Aedes aegypti 5563960 Splicing factor, putative [A0A1S4F6E3]

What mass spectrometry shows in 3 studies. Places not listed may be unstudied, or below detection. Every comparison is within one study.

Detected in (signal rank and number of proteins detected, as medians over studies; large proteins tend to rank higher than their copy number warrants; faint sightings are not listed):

- Aag-2 cells [#460 of 1400 (1 study)]
- Aag-2 cells (Aedes aegypti with Chikungunya virus) [#490 of 1300 (1 study)]
- testis (Aedes aegypti with Wolbachia pipientis) [#740 of 2400 (1 study)]
- larva [#580 of 860 (1 study)]

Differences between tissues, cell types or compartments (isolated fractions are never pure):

- Aedes aegypti | early embryo vs testis | quantified only in testis (n=3)